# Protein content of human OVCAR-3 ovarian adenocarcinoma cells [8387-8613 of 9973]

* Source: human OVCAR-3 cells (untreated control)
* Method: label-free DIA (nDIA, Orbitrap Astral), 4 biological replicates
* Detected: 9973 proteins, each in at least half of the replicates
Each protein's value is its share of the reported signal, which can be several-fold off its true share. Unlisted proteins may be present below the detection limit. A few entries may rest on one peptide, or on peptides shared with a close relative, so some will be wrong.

Sodium channel modifier 1 (SCNM1) [Q9BWG6]: 3.9 ppm; Protein YIPF2 (YIPF2) [Q9BWQ6]: 3.9 ppm; Nuclear factor of activated T-cells 5 (NFAT5) [O94916]: 3.9 ppm; ETS translocation variant 3 (ETV3) [P41162]: 3.9 ppm; E3 ubiquitin-protein ligase RNF13 (RNF13) [O43567]: 3.9 ppm; Basic helix-loop-helix ARNT-like protein 1 (BMAL1) [O00327]: 3.9 ppm; Growth factor receptor-bound protein 10 (GRB10) [Q13322]: 3.9 ppm; Transmembrane and coiled-coil domain-containing protein 3 (TMCO3) [Q6UWJ1]: 3.9 ppm; Homeobox protein Hox-D3 (HOXD3) [P31249]: 3.9 ppm; Gap junction gamma-1 protein (GJC1) [P36383]: 3.9 ppm.
SH3 domain-binding protein 5 (SH3BP5) [O60239]: 3.8 ppm; Kallikrein-10 (KLK10) [O43240]: 3.8 ppm; Tektin-4 (TEKT4) [Q8WW24]: 3.8 ppm; Rhomboid domain-containing protein 3 (RHBDD3) [Q9Y3P4]: 3.8 ppm; Alpha-N-acetylgalactosaminide alpha-2,6-sialyltransferase 1 (ST6GALNAC1) [Q9NSC7]: 3.8 ppm; TRAF3-interacting protein 1 (TRAF3IP1) [Q8TDR0]: 3.8 ppm; Solute carrier family 2, facilitated glucose transporter member 10 (SLC2A10) [O95528]: 3.8 ppm; Carboxypeptidase A6 (CPA6) [Q8N4T0]: 3.8 ppm; Ras-related protein Rab-30 (RAB30) [Q15771]: 3.8 ppm; Serine protease HTRA1 (HTRA1) [Q92743]: 3.8 ppm.
Transcription elongation factor A protein-like 9 (TCEAL9) [Q9UHQ7]: 3.8 ppm; Scavenger receptor class A member 3 (SCARA3) [Q6AZY7]: 3.8 ppm; Zinc finger HIT domain-containing protein 1 (ZNHIT1) [O43257]: 3.8 ppm; NEDD8-conjugating enzyme UBE2F (UBE2F) [Q969M7]: 3.8 ppm; GTP-binding protein Di-Ras2 (DIRAS2) [Q96HU8]: 3.8 ppm; Ectonucleotide pyrophosphatase/phosphodiesterase family member 5 (ENPP5) [Q9UJA9]: 3.8 ppm; Glycerophosphodiester phosphodiesterase 1 (GDE1) [Q9NZC3]: 3.8 ppm; Transcription factor 19 (TCF19) [Q9Y242]: 3.8 ppm; Flt3-interacting zinc finger protein 1 (FIZ1) [Q96SL8]: 3.8 ppm; Semaphorin-3A (SEMA3A) [Q14563]: 3.8 ppm.
Macrophage colony-stimulating factor 1 (CSF1) [P09603]: 3.8 ppm; REST corepressor 2 (RCOR2) [Q8IZ40]: 3.8 ppm; RCC1 and BTB domain-containing protein 1 (RCBTB1) [Q8NDN9]: 3.8 ppm; Protein FAM200C (FAM200C) [Q8IZ13]: 3.8 ppm; Protein lin-52 homolog (LIN52) [Q52LA3]: 3.8 ppm; Protocadherin-15 (PCDH15) [Q96QU1]: 3.8 ppm; 4-hydroxybenzoate polyprenyltransferase, mitochondrial (COQ2) [Q96H96]: 3.8 ppm; Zinc finger protein 280D (ZNF280D) [Q6N043]: 3.8 ppm; Microtubule-associated protein 9 (MAP9) [Q49MG5]: 3.8 ppm; Pleckstrin homology domain-containing family A member 3 (PLEKHA3) [Q9HB20]: 3.8 ppm.
G-protein coupled receptor-associated protein LMBRD2 (LMBRD2) [Q68DH5]: 3.8 ppm; Myeloid leukemia factor 1 (MLF1) [P58340]: 3.8 ppm; PiggyBac transposable element-derived protein 1 (PGBD1) [Q96JS3]: 3.8 ppm; Noggin (NOG) [Q13253]: 3.8 ppm; Kelch-like protein 29 (KLHL29) [Q96CT2]: 3.8 ppm; TGF-beta receptor type-2 (TGFBR2) [P37173]: 3.8 ppm; Protrudin (ZFYVE27) [Q5T4F4]: 3.8 ppm; Translation initiation factor IF-3, mitochondrial (MTIF3) [Q9H2K0]: 3.8 ppm; Cytochrome c oxidase assembly factor 8 (COA8) [Q96IL0]: 3.8 ppm; F-box/LRR-repeat protein 4 (FBXL4) [Q9UKA2]: 3.8 ppm.
Low-density lipoprotein receptor-related protein 10 (LRP10) [Q7Z4F1]: 3.8 ppm; DNA-directed RNA polymerase III subunit RPC7-like (POLR3GL) [Q9BT43]: 3.8 ppm; Neurobeachin (NBEA) [Q8NFP9]: 3.8 ppm; Melanoma-associated antigen D4 (MAGED4) [Q96JG8]: 3.8 ppm; Zinc finger CCHC domain-containing protein 7 (ZCCHC7) [Q8N3Z6]: 3.8 ppm; Solute carrier family 2, facilitated glucose transporter member 8 (SLC2A8) [Q9NY64]: 3.8 ppm; Glia maturation factor gamma (GMFG) [O60234]: 3.8 ppm; Zinc finger protein 331 (ZNF331) [Q9NQX6]: 3.8 ppm; Protein FAM184B (FAM184B) [Q9ULE4]: 3.8 ppm; Hyaluronan and proteoglycan link protein 3 (HAPLN3) [Q96S86]: 3.8 ppm.
Sphingomyelin synthase-related protein 1 (SAMD8) [Q96LT4]: 3.8 ppm; Homogentisate 1,2-dioxygenase (HGD) [Q93099]: 3.8 ppm; Rho GTPase-activating protein 24 (ARHGAP24) [Q8N264]: 3.8 ppm; DNA helicase MCM8 (MCM8) [Q9UJA3]: 3.8 ppm; Microtubule-associated serine/threonine-protein kinase 2 (MAST2) [Q6P0Q8]: 3.7 ppm; Kelch-like protein 12 (KLHL12) [Q53G59]: 3.7 ppm; GA-binding protein subunit beta-2 (GABPB2) [Q8TAK5]: 3.7 ppm; Epsilon-sarcoglycan (SGCE) [O43556]: 3.7 ppm; Cyclin-dependent kinase 11A (CDK11A) [Q9UQ88]: 3.7 ppm; Nitric oxide synthase 3 (NOS3) [P29474]: 3.7 ppm.
Phosphoenolpyruvate carboxykinase, cytosolic [GTP] (PCK1) [P35558]: 3.7 ppm; Winged helix repair factor 1 (WHR1) [P49842]: 3.7 ppm; RWD domain-containing protein 3 (RWDD3) [Q9Y3V2]: 3.7 ppm; TBC1 domain family member 12 (TBC1D12) [O60347]: 3.7 ppm; Putative L-type amino acid transporter 1-like protein MLAS (SLC7A5P1) [Q8MH63]: 3.7 ppm; Transcriptional adapter 2-alpha (TADA2A) [O75478]: 3.7 ppm; Peroxisome biogenesis factor 2 (PEX2) [P28328]: 3.7 ppm; Ras-related protein Rab-38 (RAB38) [P57729]: 3.7 ppm; Transmembrane protein 39A (TMEM39A) [Q9NV64]: 3.7 ppm; RUN domain-containing protein 1 (RUNDC1) [Q96C34]: 3.7 ppm.
Protein sprouty homolog 1 (SPRY1) [O43609]: 3.7 ppm; P3 protein (SLC10A3) [P09131]: 3.7 ppm; VWFA and cache domain-containing protein 1 (CACHD1) [Q5VU97]: 3.7 ppm; High affinity cGMP-specific 3',5'-cyclic phosphodiesterase 9A (PDE9A) [O76083]: 3.7 ppm; ABC-type oligopeptide transporter ABCB9 (ABCB9) [Q9NP78]: 3.7 ppm; Plexin-A3 (PLXNA3) [P51805]: 3.7 ppm; Transcription factor E4F1 (E4F1) [Q66K89]: 3.7 ppm; Guanylate cyclase soluble subunit alpha-2 (GUCY1A2) [P33402]: 3.7 ppm; Centromere protein W (CENPW) [Q5EE01]: 3.7 ppm; ORM1-like protein 2 (ORMDL2) [Q53FV1]: 3.7 ppm.
Biotinidase (BTD) [P43251]: 3.7 ppm; Protein phosphatase 1L (PPM1L) [Q5SGD2]: 3.7 ppm; Nidogen-2 (NID2) [Q14112]: 3.7 ppm; Beta-synuclein (SNCB) [Q16143]: 3.7 ppm; Retinol dehydrogenase 12 (RDH12) [Q96NR8]: 3.7 ppm; Cyclin-dependent kinase 4 inhibitor D (CDKN2D) [P55273]: 3.7 ppm; Voltage-dependent L-type calcium channel subunit beta-2 (CACNB2) [Q08289]: 3.7 ppm; Proline-rich protein 15 (PRR15) [Q8IV56]: 3.7 ppm; Son of sevenless homolog 2 (SOS2) [Q07890]: 3.7 ppm; Pleckstrin homology domain-containing family M member 1 (PLEKHM1) [Q9Y4G2]: 3.7 ppm.
WD repeat domain phosphoinositide-interacting protein 1 (WIPI1) [Q5MNZ9]: 3.7 ppm; Bone morphogenetic protein receptor type-1A (BMPR1A) [P36894]: 3.7 ppm; Beta-1,4-N-acetylgalactosaminyltransferase 3 (B4GALNT3) [Q6L9W6]: 3.7 ppm; Solute carrier family 41 member 1 (SLC41A1) [Q8IVJ1]: 3.7 ppm; Histone H2B type 2-K1 (H2BK1) [A0A2R8Y619]: 3.7 ppm; Glutathione S-transferase A4 (GSTA4) [O15217]: 3.7 ppm; C2 domain-containing protein 2 (C2CD2) [Q9Y426]: 3.7 ppm; cAMP-dependent protein kinase catalytic subunit PRKX (PRKX) [P51817]: 3.7 ppm; Cystine/glutamate transporter (SLC7A11) [Q9UPY5]: 3.7 ppm; Leucine-rich repeat transmembrane protein FLRT3 (FLRT3) [Q9NZU0]: 3.7 ppm.
Toll-like receptor 3 (TLR3) [O15455]: 3.7 ppm; IQCJ-SCHIP1 readthrough transcript protein (IQCJ-SCHIP1) [B3KU38]: 3.7 ppm; ER lumen protein-retaining receptor 3 (KDELR3) [O43731]: 3.7 ppm; Prostate tumor-overexpressed gene 1 protein (PTOV1) [Q86YD1]: 3.7 ppm; UDP-N-acetylglucosamine transferase subunit ALG14 (ALG14) [Q96F25]: 3.6 ppm; Rab11 family-interacting protein 5 (RAB11FIP5) [Q9BXF6]: 3.6 ppm; E3 ubiquitin-protein ligase TTC3 (TTC3) [P53804]: 3.6 ppm; Vesicle transport protein SFT2A (SFT2D1) [Q8WV19]: 3.6 ppm; Carboxylesterase 3 (CES3) [Q6UWW8]: 3.6 ppm; ATP-binding cassette sub-family C member 10 (ABCC10) [Q5T3U5]: 3.6 ppm.
Sorting nexin-33 (SNX33) [Q8WV41]: 3.6 ppm; Tetratricopeptide repeat protein 33 (TTC33) [Q6PID6]: 3.6 ppm; Lysozyme g-like protein 2 (LYG2) [Q86SG7]: 3.6 ppm; Testis development-related protein (TDRP) [Q86YL5]: 3.6 ppm; A disintegrin and metalloproteinase with thrombospondin motifs 1 (ADAMTS1) [Q9UHI8]: 3.6 ppm; tRNA (cytosine(34)-C(5))-methyltransferase, mitochondrial (NSUN3) [Q9H649]: 3.6 ppm; Zinc finger protein 8 (ZNF8) [P17098]: 3.6 ppm; E3 ubiquitin-protein ligase Jade-2 (JADE2) [Q9NQC1]: 3.6 ppm; Inhibitor of growth protein 5 (ING5) [Q8WYH8]: 3.6 ppm; Afadin- and alpha-actinin-binding protein (SSX2IP) [Q9Y2D8]: 3.6 ppm.
Mediator of RNA polymerase II transcription subunit 26 (MED26) [O95402]: 3.6 ppm; Mesoderm induction early response protein 3 (MIER3) [Q7Z3K6]: 3.6 ppm; DNA polymerase lambda (POLL) [Q9UGP5]: 3.6 ppm; AP-5 complex subunit mu-1 (AP5M1) [Q9H0R1]: 3.6 ppm; Beta/gamma crystallin domain-containing protein 2 (CRYBG2) [Q8N1P7]: 3.6 ppm; Ankyrin repeat and SOCS box protein 8 (ASB8) [Q9H765]: 3.6 ppm; Coenzyme Q-binding protein COQ10 homolog B, mitochondrial (COQ10B) [Q9H8M1]: 3.6 ppm; Tetratricopeptide repeat protein 39A (TTC39A) [Q5SRH9]: 3.6 ppm; WD repeat-containing protein 25 (WDR25) [Q64LD2]: 3.6 ppm; Proton-activated chloride channel (PACC1) [Q9H813]: 3.6 ppm.
Zinc finger and BTB domain-containing protein 39 (ZBTB39) [O15060]: 3.6 ppm; Vitamin K-dependent protein S (PROS1) [P07225]: 3.6 ppm; Pleckstrin homology domain-containing family S member 1 (PLEKHS1) [Q5SXH7]: 3.6 ppm; tRNA-uridine aminocarboxypropyltransferase 1 (DTWD1) [Q8N5C7]: 3.6 ppm; Ankyrin repeat and SOCS box protein 1 (ASB1) [Q9Y576]: 3.6 ppm; Protein OSCP1 (OSCP1) [Q8WVF1]: 3.6 ppm; RNA 5'-monophosphate methyltransferase (BCDIN3D) [Q7Z5W3]: 3.6 ppm; WD repeat domain-containing protein 83 (WDR83) [Q9BRX9]: 3.6 ppm; RING finger and CHY zinc finger domain-containing protein 1 (RCHY1) [Q96PM5]: 3.6 ppm; ATP-dependent RNA helicase DHX58 (DHX58) [Q96C10]: 3.6 ppm.
SUN domain-containing ossification factor (SUCO) [Q9UBS9]: 3.6 ppm; Fibroblast growth factor receptor 3 (FGFR3) [P22607]: 3.6 ppm; Bone morphogenetic protein 1 (BMP1) [P13497]: 3.6 ppm; Zinc finger protein 524 (ZNF524) [Q96C55]: 3.5 ppm; Ubiquitin carboxyl-terminal hydrolase 42 (USP42) [Q9H9J4]: 3.5 ppm; Transmembrane protein 131-like (TMEM131L) [A2VDJ0]: 3.5 ppm; Battenin (CLN3) [Q13286]: 3.5 ppm; ORC ubiquitin ligase 1 (OBI1) [Q5W0B1]: 3.5 ppm; Mitogen-activated protein kinase kinase kinase 1 (MAP3K1) [Q13233]: 3.5 ppm; S phase cyclin A-associated protein in the endoplasmic reticulum (SCAPER) [Q9BY12]: 3.5 ppm.
Serine/threonine-protein phosphatase 2A regulatory subunit B'' subunit gamma (PPP2R3C) [Q969Q6]: 3.5 ppm; UDP-GalNAc:beta-1,3-N-acetylgalactosaminyltransferase 2 (B3GALNT2) [Q8NCR0]: 3.5 ppm; Transmembrane protein 178A (TMEM178A) [Q8NBL3]: 3.5 ppm; Peroxisomal membrane protein 11C (PEX11G) [Q96HA9]: 3.5 ppm; Small integral membrane protein 22 (SMIM22) [K7EJ46]: 3.5 ppm; ADP-ribosylation factor 1 (ARF1) [P84077]: 3.5 ppm; Serine/threonine-protein kinase 33 (STK33) [Q9BYT3]: 3.5 ppm; Nicotinamide N-methyltransferase (NNMT) [P40261]: 3.5 ppm; Glycerophosphocholine phosphodiesterase GPCPD1 (GPCPD1) [Q9NPB8]: 3.5 ppm; Polypeptide N-acetylgalactosaminyltransferase 10 (GALNT10) [Q86SR1]: 3.5 ppm.
Protein phosphatase 1D (PPM1D) [O15297]: 3.5 ppm; Hexosaminidase D (HEXD) [Q8WVB3]: 3.5 ppm; Coiled-coil domain-containing protein 110 (CCDC110) [Q8TBZ0]: 3.5 ppm; Tetratricopeptide repeat protein 8 (TTC8) [Q8TAM2]: 3.5 ppm; Peroxiredoxin-like 2C (PRXL2C) [Q7RTV5]: 3.5 ppm; Glutaredoxin-2, mitochondrial (GLRX2) [Q9NS18]: 3.5 ppm; Uridine diphosphate glucose pyrophosphatase NUDT14 (NUDT14) [O95848]: 3.5 ppm; Kelch domain-containing protein 8A (KLHDC8A) [Q8IYD2]: 3.5 ppm; Leucine repeat adapter protein 25 (FAM89B) [Q8N5H3]: 3.5 ppm; Peroxisomal leader peptide-processing protease (TYSND1) [Q2T9J0]: 3.5 ppm.
Epidermal growth factor-like protein 7 (EGFL7) [Q9UHF1]: 3.5 ppm; Low-density lipoprotein receptor-related protein 8 (LRP8) [Q14114]: 3.5 ppm; Tubulin epsilon and delta complex protein 2 (TEDC2) [Q7L2K0]: 3.5 ppm; Serine/threonine-protein kinase haspin (HASPIN) [Q8TF76]: 3.5 ppm; Renalase (RNLS) [Q5VYX0]: 3.5 ppm; Tripartite motif-containing protein 14 (TRIM14) [Q14142]: 3.5 ppm; Dual specificity protein kinase CLK1 (CLK1) [P49759]: 3.5 ppm; Protein FAM199X (FAM199X) [Q6PEV8]: 3.5 ppm; Translocating chain-associated membrane protein 1-like 1 (TRAM1L1) [Q8N609]: 3.5 ppm; Probable C-mannosyltransferase DPY19L4 (DPY19L4) [Q7Z388]: 3.5 ppm.
N6-Methyl-AMP deaminase (MAPDA) [Q6DHV7]: 3.5 ppm; Leptin receptor overlapping transcript-like 1 (LEPROTL1) [O95214]: 3.5 ppm; Solute carrier family 66 member 3 (SLC66A3) [Q8N755]: 3.5 ppm; Protein phosphatase 1 regulatory subunit 29 (ELFN2) [Q5R3F8]: 3.5 ppm; PWWP domain-containing DNA repair factor 3A (PWWP3A) [Q2TAK8]: 3.5 ppm; Ral guanine nucleotide dissociation stimulator-like 2 (RGL2) [O15211]: 3.5 ppm; E3 ubiquitin-protein ligase Praja-2 (PJA2) [O43164]: 3.5 ppm; TATA box-binding protein-associated factor RNA polymerase I subunit B (TAF1B) [Q53T94]: 3.5 ppm; Gamma-secretase subunit APH-1B (APH1B) [Q8WW43]: 3.5 ppm; Neural cell adhesion molecule 2 (NCAM2) [O15394]: 3.4 ppm.
Zinc finger and BTB domain-containing protein 38 (ZBTB38) [Q8NAP3]: 3.4 ppm; Required for excision 1-B domain-containing protein (REX1BD) [Q96EN9]: 3.4 ppm; Peptide chain release factor 1, mitochondrial (MTRF1) [O75570]: 3.4 ppm; Transcription factor 4 (TCF4) [P15884]: 3.4 ppm; Acyl-coenzyme A synthetase ACSM3, mitochondrial (ACSM3) [Q53FZ2]: 3.4 ppm; Centrosomal protein of 162 kDa (CEP162) [Q5TB80]: 3.4 ppm; DNA repair and recombination protein RAD54-like (RAD54L) [Q92698]: 3.4 ppm; Alpha-1,6-mannosylglycoprotein 6-beta-N-acetylglucosaminyltransferase B (MGAT5B) [Q3V5L5]: 3.4 ppm; Protein C1orf43 (C1orf43) [Q9BWL3]: 3.4 ppm; TLC domain-containing protein 3A (TLCD3A) [Q8TBR7]: 3.4 ppm.
DNA-directed RNA polymerase I subunit RPA12 (POLR1H) [Q9P1U0]: 3.4 ppm; X antigen family member 2 (XAGE2) [Q96GT9]: 3.4 ppm; Lysine-specific demethylase 6B (KDM6B) [O15054]: 3.4 ppm; rRNA methyltransferase 2, mitochondrial (MRM2) [Q9UI43]: 3.4 ppm; Uncharacterized protein C6orf136 (C6orf136) [Q5SQH8]: 3.4 ppm; BCL11 transcription factor A (BCL11A) [Q9H165]: 3.4 ppm; DNA-binding protein inhibitor ID-4 (ID4) [P47928]: 3.4 ppm; TERF1-interacting nuclear factor 2 (TINF2) [Q9BSI4]: 3.4 ppm; KICSTOR subunit 2 (KICS2) [Q96MD2]: 3.4 ppm; Inositol 1,4,5-trisphosphate receptor-interacting protein-like 2 (ITPRIPL2) [Q3MIP1]: 3.4 ppm.
Actin, alpha skeletal muscle (ACTA1) [P68133]: 3.4 ppm; RNA-binding protein Nova-2 (NOVA2) [Q9UNW9]: 3.4 ppm; DENN domain-containing protein 2C (DENND2C) [Q68D51]: 3.4 ppm; Spermatogenesis-associated protein 13 (SPATA13) [Q96N96]: 3.4 ppm; Methyl-CpG-binding domain protein 6 (MBD6) [Q96DN6]: 3.4 ppm; Ankyrin repeat domain-containing protein 39 (ANKRD39) [Q53RE8]: 3.4 ppm; Divergent protein kinase domain 1B (DIPK1B) [Q5VUD6]: 3.4 ppm.